Title: ZZEF1 – Zinc finger ZZ-type and EF-hand domain-containing protein 1 in Homo sapiens (entries 1 to 276 of 552)

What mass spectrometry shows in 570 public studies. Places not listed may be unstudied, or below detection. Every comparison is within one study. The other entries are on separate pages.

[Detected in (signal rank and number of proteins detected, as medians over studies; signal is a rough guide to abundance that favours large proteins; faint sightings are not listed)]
* meibomian gland carcinoma cells  no. 92 of 3800 (1 study)
* PEO1 cells  no. 230 of 6300 (1 study)
* HEK293T cells (Homo sapiens with Severe acute respiratory syndrome coronavirus 2)  no. 350 of 5200 (1 study)
* pancreatic tumor stroma  no. 230 of 1900 (1 study)
* ileum  no. 340 of 3500 (1 study)
* JJN-3 cells  no. 640 of 8400 (1 study)
* OCI-Ly1 cells  no. 680 of 7900 (1 study)
* KBM-7 cells  no. 670 of 7500 (1 study)
* feces  no. 190 of 610 (1 study)
* blood platelets  no. 570 of 3200 (3 studies, 87 to 890)
* epidermis  no. 540 of 2600 (1 study)
* pleura  no. 790 of 5500 (1 study)
* NALM-6 cells  no. 980 of 8100 (1 study)
* cardiac endothelial cells  no. 1100 of 8400 (1 study)
* TEX cells  no. 960 of 6800 (1 study)
* iPSC-derived retinal pigment epithelium  no. 1000 of 7600 (1 study)
* medulla oblongata  no. 640 of 2900 (1 study)
* MelJuSo cells  no. 980 of 6700 (1 study)
* kidney endothelial cells  no. 1100 of 8500 (1 study)
* blood outgrowth endothelial cells  no. 1100 of 8300 (1 study)
* lung microvascular endothelial cells  no. 840 of 4600 (1 study)
* cervical squamous cell carcinoma cells  no. 1000 of 6300 (1 study)
* NCI-H929 cells  no. 1200 of 8500 (1 study)
* platelets  no. 740 of 3300 (6 studies, 690 to 1100)
* RC-K8 cells  no. 1100 of 7800 (1 study)
* A549-hACE2 cells (Homo sapiens with Severe acute respiratory syndrome coronavirus 2)  no. 1100 of 6700 (1 study)
* mesangial cells  no. 1100 of 6800 (1 study)
* hippocampus  no. 960 of 5300 (1 study)
* A549-hACE2 cells  no. 1100 of 6700 (1 study)
* bone marrow plasma cells  no. 1000 of 5900 (1 study)
* brain endothelial cells  no. 1300 of 8500 (1 study)
* lung endothelial cells  no. 1300 of 8500 (1 study)
* liver endothelial cells  no. 1300 of 8400 (1 study)
* MEL202 R625G-DEG cells  no. 1200 of 7900 (1 study)
* retinal pigment epithelium  no. 1200 of 7100 (1 study)
* A549 cells (Homo sapiens with Simian adenovirus Y25 with Severe acute respiratory syndrome coronavirus 2)  no. 1100 of 6400 (1 study)
* HCCLM3 cells  no. 1100 of 5800 (1 study)
* GP2d cells  no. 1200 of 6200 (1 study)
* iPSC-derived microglia  no. 1200 of 6700 (2 studies, 940 to 1500)
* intestinal organoid monolayers (Homo sapiens with microbial community)  no. 1200 of 6300 (1 study)
* synovial membrane  no. 1300 of 7000 (1 study)
* CA1 region of hippocampus  no. 1100 of 5300 (1 study)
* intermediate monocytes  no. 1000 of 4100 (1 study)
* kidney tubular epithelial cells  no. 1600 of 9200 (1 study)
* A-498 cells  no. 1400 of 7400 (1 study)
* D283 Med cells  no. 1600 of 9600 (1 study)
* aortic endothelial cells  no. 1300 of 6100 (2 studies, 1200 to 1400)
* MRC-5 cells  no. 1300 of 5900 (1 study)
* blood  no. 1000 of 3400 (1 study)
* OV81.2 cells  no. 1500 of 7200 (1 study)
* prefrontal cortex  no. 1600 of 8500 (1 study)
* intestine  no. 890 of 2600 (1 study)
* MRC-5 cells (Homo sapiens with Simian adenovirus Y25 with Severe acute respiratory syndrome coronavirus 2)  no. 1400 of 5900 (1 study)
* BT-20 cells  no. 1600 of 8100 (1 study)
* peripheral blood mononuclear cells  no. 1400 of 6100 (4 studies, 440 to 3000)
* iPSC-derived neural cells  no. 1600 of 8300 (1 study)
* cultured breast cell line  no. 1500 of 6900 (1 study)
* CD34+ hematopoietic stem/progenitor cells  no. 1600 of 7000 (1 study)
* pancreatic tumor epithelium  no. 1100 of 3200 (1 study)
* OV231 cells  no. 1700 of 7200 (1 study)
* fibroblasts (Homo sapiens with Murine respirovirus)  no. 1700 of 7300 (1 study)
* kidney tubulointerstitium  no. 1700 of 6800 (1 study)
* mesenchymal stem cells  no. 1700 of 6900 (2 studies, 1300 to 2200)
* liver sinusoidal endothelial cells  no. 1700 of 6800 (1 study)
* nasal epithelium ALI culture  no. 1400 of 4300 (1 study)
* A549-ACE2 cells (Homo sapiens with Severe acute respiratory syndrome coronavirus 2)  no. 1700 of 6300 (1 study)
* jejunal enterocytes  no. 1700 of 6200 (1 study)
* BT-549 cells  no. 1800 of 7200 (2 studies, 1700 to 2000)
* NBL-S cells  no. 1400 of 3900 (1 study)
* sperm  no. 1500 of 4500 (4 studies, 550 to 3500)
* A549-ACE2 cells  no. 1800 of 6300 (1 study)
* kidney cortex  no. 1800 of 6200 (1 study)
* THP-1 macrophages (Homo sapiens with Vaccinia virus)  no. 2000 of 7200 (1 study)
* NCI-H1568 cells  no. 2000 of 7200 (1 study)
* macrophages  no. 1500 of 3600 (2 studies, 900 to 2000)
* entorhinal cortex  no. 1700 of 4800 (1 study)
* 22Rv1 cells  no. 1900 of 6100 (2 studies, 860 to 2900)
* fibroblasts (Homo sapiens with human cytomegalovirus)  no. 2000 of 6600 (1 study)
* HFFF-TERT fibroblasts (Homo sapiens with human cytomegalovirus)  no. 1900 of 5800 (1 study)
* colorectal cancer organoids  no. 1900 of 6200 (3 studies, 1800 to 3100)
* organotypic epidermis  no. 2000 of 6700 (1 study)
* MCF7 and T47D cells  no. 2100 of 7400 (1 study)
* LS180 cells  no. 2600 of 11000 (1 study)
* liver spheroids  no. 1900 of 5900 (1 study)
* white matter  no. 2100 of 6900 (1 study)
* LM2 cells  no. 2200 of 7400 (1 study)
* ARPE-19 cells  no. 2300 of 8300 (1 study)
* memory T cells  no. 1900 of 5500 (1 study)
* SK-BR-3 cells  no. 1900 of 5600 (1 study)
* jejunal mucosa  no. 2100 of 6400 (1 study)
* HFFF2 cells (Homo sapiens with Human betaherpesvirus 5)  no. 2200 of 6800 (1 study)
* metastatic pancreatic ductal adenocarcinoma tumor  no. 2200 of 7000 (1 study)
* HFFF-TERT fibroblasts (Homo sapiens with Human betaherpesvirus 5)  no. 2200 of 7000 (2 studies, 980 to 3400)
* midbrain organoids  no. 2100 of 6300 (1 study)
* intestinal epithelial cell monolayers  no. 2000 of 5500 (1 study)
* nasal epithelium ALI culture (Homo sapiens with Severe acute respiratory syndrome coronavirus 2)  no. 1700 of 4300 (1 study)
* breast tumor  no. 2200 of 6700 (1 study)
* glioblastoma cells  no. 2300 of 7200 (3 studies, 1600 to 3600)
* HFFF-TERT fibroblasts  no. 2200 of 6900 (2 studies, 1800 to 2600)
* iPSC-derived neuronal cells  no. 2400 of 7600 (1 study)
* LP-1 cells  no. 2400 of 8100 (1 study)
* high-grade glioma  no. 1800 of 4600 (1 study)
* monocyte-derived macrophages  no. 2000 of 5700 (3 studies, 1800 to 2300)
* colon goblet cells  no. 2200 of 6800 (1 study)
* A673 cells  no. 2100 of 5900 (2 studies, 1500 to 2600)
* K029A cells  no. 2200 of 6600 (1 study)
* placenta barrier model  no. 2300 of 7000 (1 study)
* T47D cells  no. 2200 of 6200 (2 studies, 2000 to 2400)
* HFFF-TERT fibroblasts (Homo sapiens with Vaccinia virus)  no. 2300 of 6900 (2 studies, 2000 to 2600)
* mature monocyte-derived dendritic cells (Homo sapiens with human herpesvirus 1)  no. 1700 of 3800 (1 study)
* iPSC-derived macrophages  no. 2400 of 7200 (2 studies, 2100 to 2700)
* renal proximal tubular epithelial cells (Homo sapiens with BK polyomavirus)  no. 2500 of 7500 (1 study)
* BT-474 cells  no. 2300 of 6100 (3 studies, 2100 to 4000)
* A549 cells (Homo sapiens with Influenza A virus)  no. 2700 of 8600 (3 studies, 2200 to 4300)
* Caco-2 cells  no. 2400 of 6800 (3 studies, 1900 to 4600)
* renal proximal tubular epithelial cells  no. 2500 of 7500 (1 study)
* colon mucosa  no. 1800 of 3700 (4 studies, 1700 to 2000)
* esophagus  no. 2300 of 6000 (1 study)
* MAST109 cells  no. 2800 of 8700 (1 study)
* germinal vesicle oocytes  no. 2300 of 6000 (1 study)
* A549 cells (Homo sapiens with Influenza B virus)  no. 2200 of 5300 (1 study)
* circulating osteoprogenitor cells  no. 1600 of 2900 (1 study)
* monocyte-derived mature dendritic cells (Homo sapiens with Human alphaherpesvirus 1)  no. 1900 of 3900 (1 study)
* naive T cells  no. 2200 of 5400 (1 study)
* SK-MEL-28 cells  no. 3100 of 11000 (1 study)
* cancer cell lines  no. 2500 of 6900 (2 studies, 2000 to 3000)
* lung  no. 3000 of 9800 (2 studies, 2700 to 3300)
* neutrophils  no. 1700 of 3100 (4 studies, 1100 to 2800)
* lung tumor  no. 2300 of 5900 (2 studies, 2100 to 2600)
* SNU-C5 cells (Homo sapiens with Escherichia coli)  no. 2900 of 9100 (1 study)
* heart left ventricle  no. 2300 of 5500 (3 studies, 980 to 3500)
* NB1 cells  no. 2800 of 8300 (2 studies, 1700 to 4000)
* bone marrow mesenchymal stem cells  no. 2600 of 7100 (1 study)
* KM12L4a cells  no. 2400 of 5600 (1 study)
* OCI-AML2 cells  no. 2300 of 5200 (2 studies, 2100 to 2500)
* 1321N1 cells  no. 3300 of 11000 (1 study)
* ML-2 cells  no. 2400 of 5800 (1 study)
* Ishikawa cells  no. 2600 of 6800 (1 study)
* A549 cells  no. 2700 of 7200 (19 studies, middle half 2000 to 3600)
* Mast97 cells  no. 3000 of 8700 (1 study)
* tumor interstitial fluid  no. 1500 of 2200 (1 study)
* HT-1080 cells  no. 3000 of 8500 (2 studies, 2100 to 3800)
* fibroblasts  no. 2700 of 7000 (2 studies, 1800 to 3600)
* glioma stem cells  no. 3000 of 8500 (2 studies, 1500 to 4400)
* HaCaT cells (Homo sapiens with Human alphaherpesvirus 1)  no. 2400 of 5800 (1 study)
* U1 cells (Homo sapiens with Human immunodeficiency virus 1)  no. 2600 of 6400 (1 study)
* A549 cells (Homo sapiens with Human adenovirus C serotype 5)  no. 2400 of 5600 (1 study)
* hTERT RPE-1 cells  no. 2900 of 7800 (2 studies, 2000 to 3800)
* valve interstitial cells  no. 2800 of 7600 (1 study)
* OPM-2 cells  no. 3000 of 8100 (1 study)
* AMO-1 cells  no. 1700 of 2600 (1 study)
* COR-L24 cells  no. 3000 of 8500 (1 study)
* MIA PaCa-2 cells  no. 2700 of 6500 (4 studies, 1400 to 4700)
* blood neutrophils  no. 2100 of 4000 (7 studies, 740 to 2400)
* QH cells  no. 2000 of 3500 (1 study)
* skeletal muscle myotubes  no. 1900 of 3300 (1 study)
* MDA-MB-231-LM2 cells  no. 2500 of 5600 (1 study)
* osteoblasts  no. 2800 of 7100 (1 study)
* monocyte-derived mature dendritic cells  no. 2100 of 3900 (1 study)
* embryonic stem cells  no. 3200 of 9300 (2 studies, 2600 to 3800)
* NLF cells  no. 2000 of 3600 (1 study)
* SNU-C5 cells  no. 3000 of 8000 (1 study)
* pancreatic cancer cells  no. 2800 of 7000 (2 studies, 2200 to 3500)
* foreskin fibroblasts  no. 2800 of 7200 (1 study)
* Jurkat cells  no. 2700 of 6700 (12 studies, middle half 2100 to 4000)
* pancreas  no. 2700 of 6300 (2 studies, 2200 to 3100)
* H1299 cells  no. 2900 of 7500 (2 studies, 1500 to 4300)
* left ventricle myocardium  no. 1700 of 2700 (1 study)
* cultured adipocytes  no. 2600 of 6000 (1 study)
* mature monocyte-derived dendritic cells  no. 2100 of 3800 (1 study)
* U-937 cells  no. 2700 of 6100 (4 studies, 1400 to 3200)
* enteroids  no. 2700 of 6300 (1 study)
* pancreatic duct-like organoids  no. 2100 of 3900 (1 study)
* 1BR3-hTERT cells  no. 2900 of 7400 (1 study)
* pancreatic neuroendocrine neoplasm  no. 2900 of 7000 (1 study)
* colon  no. 2300 of 4400 (5 studies, 1800 to 2600)
* HUVEC  no. 3000 of 7500 (4 studies, 1200 to 4100)
* A375 cells  no. 2800 of 6800 (5 studies, 1100 to 4200)
* KCNR cells  no. 3200 of 8700 (1 study)
* adrenal gland  no. 2900 of 6900 (2 studies, 1700 to 4000)
* mature monocyte-derived dendritic cells (Homo sapiens with human herpesvirus 2)  no. 2100 of 3800 (1 study)
* melanoma  no. 3000 of 7400 (2 studies, 2600 to 3300)
* GAMG cells  no. 2900 of 7000 (2 studies, 2600 to 3200)
* OCI-AML3 cells  no. 2500 of 5200 (2 studies, 2300 to 2700)
* monocyte-derived mature dendritic cells (Homo sapiens with Human alphaherpesvirus 2)  no. 2200 of 3900 (1 study)
* LS1034 cells  no. 3100 of 7900 (1 study)
* cortical organoids  no. 2700 of 6100 (1 study)
* pancreatic tumor  no. 3200 of 8200 (2 studies, 2900 to 3400)
* OVCAR-8 cells  no. 2800 of 6600 (1 study)
* AML blasts  no. 2700 of 5800 (2 studies, 2200 to 3100)
* OCI-AML5 cells  no. 2700 of 5900 (1 study)
* SaOS-2 cells  no. 2900 of 7000 (1 study)
* adipocytes  no. 1900 of 3000 (1 study)
* lentoid bodies  no. 3300 of 8700 (1 study)
* VCaP cells  no. 2800 of 6300 (2 studies, 2100 to 3500)
* prostate tumor orthograft (Homo sapiens with Mus musculus)  no. 2000 of 3100 (1 study)
* cerebellum  no. 2100 of 3600 (2 studies, 2100 to 2200)
* T2 cells  no. 2500 of 4700 (1 study)
* HaCaT cells  no. 3300 of 8400 (3 studies, 2400 to 4600)
* dermal microvascular endothelial cells  no. 3000 of 6700 (2 studies, 1300 to 4700)
* urothelial cells  no. 3200 of 7500 (1 study)
* U251 cells  no. 3000 of 6600 (2 studies, 2100 to 3900)
* Flp-In T-REx 293 cells  no. 3300 of 8300 (1 study)
* cerebral organoids  no. 3100 of 7300 (2 studies, 2900 to 3400)
* iPSC-derived neurons  no. 3200 of 7500 (4 studies, 660 to 3400)
* CD4+CCR6+ T cells  no. 2600 of 5000 (1 study)
* colorectal tumor  no. 3700 of 10000 (1 study)
* umbilical vein endothelial cells  no. 2800 of 5900 (3 studies, 2300 to 3500)
* HFFF2 cells  no. 3000 of 6700 (1 study)
* endothelial colony forming cells  no. 3400 of 8300 (1 study)
* MKL-1 cells (Homo sapiens with Merkel cell polyomavirus)  no. 2300 of 3900 (1 study)
* cerebral cortex  no. 2800 of 5500 (4 studies, 2500 to 3100)
* anterior lens capsule  no. 2800 of 5500 (1 study)
* RKO cells  no. 3200 of 7100 (4 studies, 1900 to 3600)
* urothelial cells (Homo sapiens with BK polyomavirus)  no. 3300 of 7500 (1 study)
* pelvis bone marrow  no. 2800 of 5500 (1 study)
* T-ALL cells  no. 3200 of 7500 (1 study)
* MOLM-13 cells  no. 3300 of 7600 (2 studies, 2900 to 3600)
* HEK293 Flp-In cells  no. 3500 of 8400 (1 study)
* WM239A cells  no. 3200 of 7200 (1 study)
* ovarian clear cell carcinoma cells  no. 3000 of 6100 (1 study)
* UPMD2 cells  no. 2100 of 3200 (1 study)
* H460 cells  no. 3100 of 6500 (1 study)
* OVCAR-3 cells  no. 3500 of 8700 (2 studies, 1700 to 5300)
* low-density neutrophils  no. 2100 of 3100 (1 study)
* colon organoids  no. 2800 of 5400 (2 studies, 1200 to 4400)
* T cells  no. 2700 of 5100 (3 studies, 2200 to 3100)
* cholangiocytes  no. 3300 of 7500 (1 study)
* TT cells  no. 3500 of 8100 (1 study)
* AML cells  no. 3000 of 6000 (3 studies, 1600 to 4100)
* cancer-associated fibroblasts  no. 3200 of 6700 (2 studies, 1700 to 4600)
* K562 cells  no. 3200 of 7100 (8 studies, middle half 2800 to 4400)
* skin-derived mast cells  no. 2500 of 4100 (1 study)
* skin  no. 2200 of 3200 (2 studies, 2000 to 2400)
* medulloblastoma  no. 3400 of 7700 (2 studies, 3300 to 3500)
* induced neurons  no. 3400 of 7600 (3 studies, 2500 to 4400)
* SUM159PT cells  no. 3100 of 6400 (2 studies, 2300 to 3900)
* tumor  no. 3100 of 6200 (1 study)
* iPSC-derived cardioids  no. 2600 of 4600 (1 study)
* medulloblastoma tumor  no. 3600 of 8300 (1 study)
* MM.1S cells  no. 3100 of 6400 (6 studies, 720 to 4300)
* liver  no. 2900 of 5300 (7 studies, 2300 to 3300)
* right atrium  no. 2800 of 5200 (1 study)
* occipital artery  no. 2600 of 4200 (1 study)
* vertebra bone marrow  no. 2900 of 5400 (1 study)
* MV4-11 cells  no. 3200 of 6700 (5 studies, 1800 to 3600)
* brain  no. 2800 of 5100 (3 studies, 2700 to 3100)
* skin fibroblasts  no. 2900 of 5100 (4 studies, 1800 to 3100)
* EOL-1 cells  no. 3100 of 5900 (1 study)
* SEM cells  no. 3600 of 8100 (1 study)
* Ramos cells  no. 3300 of 6700 (2 studies, 3200 to 3400)
* GSC456 glioblastoma stem cells  no. 3400 of 7000 (1 study)
* THP-1 cells  no. 3000 of 5500 (8 studies, middle half 1400 to 3600)
* HCT116 cells  no. 3400 of 7200 (7 studies, 1500 to 4500)
* HAP1 cells  no. 3400 of 7200 (8 studies, middle half 2700 to 4000)
* NCI-H292 cells  no. 3100 of 6000 (1 study)
* kidney  no. 2600 of 3900 (3 studies, 1500 to 3400)
* DLD-1 cells  no. 3800 of 8900 (3 studies, 2800 to 3900)
* cardiac organoids  no. 3300 of 6600 (1 study)
* Huh7 cells  no. 3800 of 8700 (4 studies, 2600 to 4800)
* giant cell tumor of bone cells  no. 3400 of 7000 (1 study)
* SET-2 cells  no. 3100 of 5900 (1 study)
* T24 cells  no. 3600 of 7700 (2 studies, 2300 to 4900)
* skeletal muscle  no. 2900 of 5100 (1 study)
* embryoid bodies  no. 3500 of 7200 (1 study)
* occipital cortex  no. 2500 of 3800 (1 study)
* hepatic stellate cells  no. 3300 of 6400 (1 study)
* Flp-In 293 cells  no. 3600 of 7700 (1 study)
* transplanted colon organoids  no. 2800 of 4700 (1 study)
* MOLT-4 cells  no. 3100 of 5600 (2 studies, 2500 to 3700)
* HL-60 cells  no. 3100 of 5600 (2 studies, 2600 to 3600)
* SH-SY5Y cells  no. 3600 of 7500 (11 studies, middle half 2800 to 4200)
* SK-MEL-2 cells  no. 3400 of 6600 (1 study)
* osteosarcoma cells  no. 3500 of 7100 (1 study)
* keratinocytes  no. 2700 of 4300 (1 study)
* dermal fibroblasts  no. 3200 of 5800 (6 studies, 2000 to 4100)